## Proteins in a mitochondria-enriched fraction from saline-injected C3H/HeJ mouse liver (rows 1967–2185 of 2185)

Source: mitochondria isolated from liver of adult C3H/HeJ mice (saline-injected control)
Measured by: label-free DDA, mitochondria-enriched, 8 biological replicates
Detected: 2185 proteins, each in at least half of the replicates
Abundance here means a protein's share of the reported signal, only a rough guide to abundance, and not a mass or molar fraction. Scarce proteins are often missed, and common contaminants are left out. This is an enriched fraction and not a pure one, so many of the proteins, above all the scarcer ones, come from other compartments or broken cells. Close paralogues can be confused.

| rank | gene name | protein id | amount (ppm) |
| --- | --- | --- | --- |
| 1967 | Ttc38 | A3KMP2 | 1.7 |
| 1968 | Sptlc1 | O35704 | 1.7 |
| 1969 | Adck1 | Q9D0L4 | 1.6 |
| 1970 | Hspa1b | P17879 | 1.6 |
| 1971 | Chchd6 | Q91VN4 | 1.6 |
| 1972 | Fars2 | Q99M01 | 1.6 |
| 1973 | Vars1 | Q9Z1Q9 | 1.6 |
| 1974 | Bnip1 | Q6QD59 | 1.6 |
| 1975 | Igfbp7 | Q61581 | 1.6 |
| 1976 | Nif3l1 | Q9EQ80 | 1.6 |
| 1977 | Cct3 | P80318 | 1.6 |
| 1978 | Cct6a | P80317 | 1.6 |
| 1979 | Pglyrp2 | Q8VCS0 | 1.6 |
| 1980 | Wdr91 | Q7TMQ7 | 1.6 |
| 1981 | H2-Ab1 | H2-Ab1 | 1.5 |
| 1982 | Ptgs1 | P22437 | 1.5 |
| 1983 | Ndrg1 | Q62433 | 1.5 |
| 1984 | Eif4g1 | Q6NZJ6 | 1.5 |
| 1985 | Abhd10 | Q6PE15 | 1.5 |
| 1986 | Cox16 | Q9CR63 | 1.5 |
| 1987 | Atpaf1 | Q811I0 | 1.5 |
| 1988 | Myh10 | Q61879 | 1.5 |
| 1989 | Taldo1 | Q93092 | 1.5 |
| 1990 | Abhd12 | Q99LR1 | 1.5 |
| 1991 | Itih3 | Q61704 | 1.5 |
| 1992 | Cct4 | P80315 | 1.5 |
| 1993 | Snx5 | Q9D8U8 | 1.5 |
| 1994 | Mrpl51 | Q9CPY1 | 1.5 |
| 1995 | Mrpl54 | Q9CPW3 | 1.5 |
| 1996 | Gstm7 | Q80W21 | 1.4 |
| 1997 | Plpp3 | Q99JY8 | 1.4 |
| 1998 | Pomt1 | Q8R2R1 | 1.4 |
| 1999 | H1-0 | P10922 | 1.4 |
| 2000 | Tpst2 | O88856 | 1.4 |
| 2001 | Pros1 | Q08761 | 1.4 |
| 2002 | Itgb3 | O54890 | 1.4 |
| 2003 | Sdhaf1 | Q3U276 | 1.4 |
| 2004 | Ngp | O08692 | 1.4 |
| 2005 | Prkar1a | Q9DBC7 | 1.4 |
| 2006 | Cyp2a4 | P15392 | 1.4 |
| 2007 | Pi4ka | E9Q3L2 | 1.4 |
| 2008 | Lcn2 | P11672 | 1.4 |
| 2009 | Pgd | Q9DCD0 | 1.4 |
| 2010 | Lmna | P48678 | 1.4 |
| 2011 | Agr2 | O88312 | 1.4 |
| 2012 | Elavl1 | P70372 | 1.4 |
| 2013 | Pyurf | Q9D1C3 | 1.4 |
| 2014 | Ubxn4 | Q8VCH8 | 1.4 |
| 2015 | Slc25a4 | P48962 | 1.4 |
| 2016 | Cox20 | Q9D7J4 | 1.4 |
| 2017 | Ifi27l2b | Q8VC49 | 1.3 |
| 2018 | Dpys | Q9EQF5 | 1.3 |
| 2019 | Mup20 | Q5FW60 | 1.3 |
| 2020 | Sfxn3 | Q91V61 | 1.3 |
| 2021 | Scap | Q6GQT6 | 1.3 |
| 2022 | Selenos | Q9BCZ4 | 1.3 |
| 2023 | Pcbd1 | P61458 | 1.3 |
| 2024 | Igf2r | Q07113 | 1.3 |
| 2025 | Cr1l | Q64735 | 1.3 |
| 2026 | Fcn1 | O70165 | 1.3 |
| 2027 | Ruvbl2 | Q9WTM5 | 1.2 |
| 2028 | Rhob | P62746 | 1.2 |
| 2029 | Osbp | Q3B7Z2 | 1.2 |
| 2030 | Slc38a10 | Q5I012 | 1.2 |
| 2031 | Eif2s3x | Q9Z0N1 | 1.2 |
| 2032 | P3h1 | Q3V1T4 | 1.2 |
| 2033 | Sfpq | Q8VIJ6 | 1.2 |
| 2034 | Nagpa | Q8BJ48 | 1.2 |
| 2035 | Ap3b1 | Q9Z1T1 | 1.2 |
| 2036 | Krt19 | P19001 | 1.2 |
| 2037 | App | P12023 | 1.2 |
| 2038 | Smoc1 | Q8BLY1 | 1.2 |
| 2039 | Kars1 | Q99MN1 | 1.2 |
| 2040 | Gatc | Q8CBY0 | 1.2 |
| 2041 | Coa6 | Q8BGD8 | 1.2 |
| 2042 | Rbm14 | Q8C2Q3 | 1.2 |
| 2043 | Tor1b | Q9ER41 | 1.2 |
| 2044 | Ube2v1 | Q9CZY3 | 1.1 |
| 2045 | Tmem62 | Q8BXJ9 | 1.1 |
| 2046 | Poglut2 | Q9JHP7 | 1.1 |
| 2047 | Herpud1 | Q9JJK5 | 1.1 |
| 2048 | Efhd2 | Q9D8Y0 | 1.1 |
| 2049 | Q9CRC3 | Q9CRC3 | 1.1 |
| 2050 | Pde12 | Q3TIU4 | 1.1 |
| 2051 | Atp2b4 | Q6Q477 | 1.1 |
| 2052 | Gimap4 | Q99JY3 | 1.1 |
| 2053 | Fxr1 | Q61584 | 1.1 |
| 2054 | Stx5 | Q8K1E0 | 1.1 |
| 2055 | Fkbp1a | P26883 | 1 |
| 2056 | Glce | Q9EPS3 | 1 |
| 2057 | Serpina12 | Q7TMF5 | 1 |
| 2058 | Psmc2 | P46471 | 1 |
| 2059 | Sec24a | Q3U2P1 | 1 |
| 2060 | Hnrnpa3 | Q8BG05 | 1 |
| 2061 | Uqcc3 | Q8K2T4 | 1 |
| 2062 | Mtch1 | Q791T5 | 1 |
| 2063 | Rras2 | P62071 | 1 |
| 2064 | Sccpdh | Q8R127 | 1 |
| 2065 | Cnn3 | Q9DAW9 | 1 |
| 2066 | Tcf25 | Q8R3L2 | 1 |
| 2067 | Mettl20 | Mettl20 | 1 |
| 2068 | Ptgfrn | Q9WV91 | 0.99 |
| 2069 | Esam | Q925F2 | 0.98 |
| 2070 | Galnt1 | O08912 | 0.98 |
| 2071 | Atp2a3 | Q64518 | 0.98 |
| 2072 | Atp7b | Q64446 | 0.98 |
| 2073 | Hnrnpm | Q9D0E1 | 0.98 |
| 2074 | Pdk4 | O70571 | 0.97 |
| 2075 | Larp1 | Q6ZQ58 | 0.97 |
| 2076 | Stab1 | Q8R4Y4 | 0.96 |
| 2077 | Elac2 | Q80Y81 | 0.95 |
| 2078 | Me2 | Q99KE1 | 0.94 |
| 2079 | Yars1 | Q91WQ3 | 0.9 |
| 2080 | Srp19 | Q9D7A6 | 0.9 |
| 2081 | Tjp1 | P39447 | 0.89 |
| 2082 | Abcg5 | Q99PE8 | 0.87 |
| 2083 | Dipk2a | Q3USZ8 | 0.86 |
| 2084 | Vnn1 | Q9Z0K8 | 0.83 |
| 2085 | Alas1 | Q8VC19 | 0.83 |
| 2086 | Golm1 | Q91XA2 | 0.82 |
| 2087 | Pcmt1 | P23506 | 0.81 |
| 2088 | Ly6d | P35459 | 0.8 |
| 2089 | Acacb | E9Q4Z2 | 0.8 |
| 2090 | Ufm1 | P61961 | 0.79 |
| 2091 | Ppp1cc | P63087 | 0.78 |
| 2092 | Btf3l4 | Q9CQH7 | 0.78 |
| 2093 | Acaca | Q5SWU9 | 0.76 |
| 2094 | Osbpl3 | Q9DBS9 | 0.75 |
| 2095 | Ube2j1 | Q9JJZ4 | 0.75 |
| 2096 | Rarres2 | Q9DD06 | 0.74 |
| 2097 | Golga3 | P55937 | 0.74 |
| 2098 | Tmem176b | Q9R1Q6 | 0.71 |
| 2099 | Acot1 | O55137 | 0.7 |
| 2100 | Micu1 | Q8VCX5 | 0.69 |
| 2101 | Cdh1 | P09803 | 0.68 |
| 2102 | Twf1 | Q91YR1 | 0.68 |
| 2103 | Igfbp1 | P47876 | 0.67 |
| 2104 | Eif2ak2 | Q03963 | 0.66 |
| 2105 | Tpm1 | P58771 | 0.65 |
| 2106 | B3gat3 | P58158 | 0.65 |
| 2107 | Itih5 | Q8BJD1 | 0.65 |
| 2108 | Rbp1 | Q00915 | 0.64 |
| 2109 | Slc25a46 | Q9CQS4 | 0.63 |
| 2110 | Plin3 | Q9DBG5 | 0.63 |
| 2111 | Mst1 | P26928 | 0.61 |
| 2112 | Pecam1 | Q08481 | 0.61 |
| 2113 | Oas1a | P11928 | 0.61 |
| 2114 | Gcgr | Q61606 | 0.6 |
| 2115 | Scamp1 | Q8K021 | 0.59 |
| 2116 | Nsun4 | Nsun4 | 0.57 |
| 2117 | F7 | P70375 | 0.55 |
| 2118 | Ube2v2 | Q9D2M8 | 0.54 |
| 2119 | H1-1 | P43275 | 0.54 |
| 2120 | Tmc5 | Q32NZ6 | 0.52 |
| 2121 | Akr1c18 | Q8K023 | 0.52 |
| 2122 | Lyrm2 | Q8R033 | 0.51 |
| 2123 | Eppk1 | Q8R0W0 | 0.5 |
| 2124 | Dnajb9 | Q9QYI6 | 0.49 |
| 2125 | Rai14 | Q9EP71 | 0.48 |
| 2126 | Gnaq | P21279 | 0.48 |
| 2127 | Ddx17 | Q501J6 | 0.48 |
| 2128 | Bpnt2 | Q80V26 | 0.48 |
| 2129 | Vnn3 | Q9QZ25 | 0.47 |
| 2130 | Prg4 | Q9JM99 | 0.46 |
| 2131 | Ddx3y | Q62095 | 0.46 |
| 2132 | Ybx3 | Q9JKB3 | 0.45 |
| 2133 | Bnip3 | O55003 | 0.45 |
| 2134 | Serbp1 | Q9CY58 | 0.44 |
| 2135 | Rcn1 | Q05186 | 0.41 |
| 2136 | Larp4 | Q8BWW4 | 0.39 |
| 2137 | Snrpd1 | P62315 | 0.39 |
| 2138 | Ehd4 | Q9EQP2 | 0.39 |
| 2139 | Fads6 | Q80UG1 | 0.38 |
| 2140 | Stim2 | P83093 | 0.38 |
| 2141 | Reln | Q60841 | 0.38 |
| 2142 | Lifr | P42703 | 0.36 |
| 2143 | Atp6v1e1 | P50518 | 0.36 |
| 2144 | Anxa1 | P10107 | 0.35 |
| 2145 | Pdcd4 | Q61823 | 0.35 |
| 2146 | Aldh18a1 | Q9Z110 | 0.35 |
| 2147 | Pgm3 | Q9CYR6 | 0.34 |
| 2148 | Polrmt | Q8BKF1 | 0.34 |
| 2149 | H2az1 | P0C0S6 | 0.34 |
| 2150 | Tff2 | Q03404 | 0.33 |
| 2151 | Crtap | Q9CYD3 | 0.32 |
| 2152 | Cad | B2RQC6 | 0.32 |
| 2153 | Fmr1 | P35922 | 0.3 |
| 2154 | Spp2 | Q8K1I3 | 0.3 |
| 2155 | Sntb2 | Q61235 | 0.28 |
| 2156 | Aebp1 | Q640N1 | 0.28 |
| 2157 | Pcyt1b | Q811Q9 | 0.28 |
| 2158 | Tcp1 | P11983 | 0.28 |
| 2159 | Plxnb1 | Q8CJH3 | 0.28 |
| 2160 | Ddah2 | Q99LD8 | 0.28 |
| 2161 | Larp4b | Q6A0A2 | 0.27 |
| 2162 | Npepps | Q11011 | 0.27 |
| 2163 | Lamtor5 | Q9D1L9 | 0.26 |
| 2164 | Elapor1 | A2AFS3 | 0.25 |
| 2165 | Vps29 | Q9QZ88 | 0.25 |
| 2166 | Mpv17l2 | Q8VIK2 | 0.24 |
| 2167 | Seh1l | Q8R2U0 | 0.24 |
| 2168 | Rab33b | O35963 | 0.23 |
| 2169 | Mpeg1 | A1L314 | 0.22 |
| 2170 | Hmgcs1 | Q8JZK9 | 0.2 |
| 2171 | Mrpl30 | Q9D7N6 | 0.18 |
| 2172 | Actbl2 | Q8BFZ3 | 0.18 |
| 2173 | Man1b1 | A2AJ15 | 0.17 |
| 2174 | Rasip1 | Q3U0S6 | 0.16 |
| 2175 | Tefm | Q5SSK3 | 0.16 |
| 2176 | Saysd1 | Q8K190 | 0.15 |
| 2177 | Mettl15 | Q9DCL4 | 0.15 |
| 2178 | Acsm2 | Q8K0L3 | 0.14 |
| 2179 | Abcf2 | Q99LE6 | 0.14 |
| 2180 | Eif5 | P59325 | 0.13 |
| 2181 | Arf1 | P84078 | 0.13 |
| 2182 | Tor1a | Q9ER39 | 0.13 |
| 2183 | Aldh1a3 | Q9JHW9 | 0.12 |
| 2184 | Plod1 | Q9R0E2 | 0.1 |
| 2185 | Vamp3 | P63024 | 0.081 |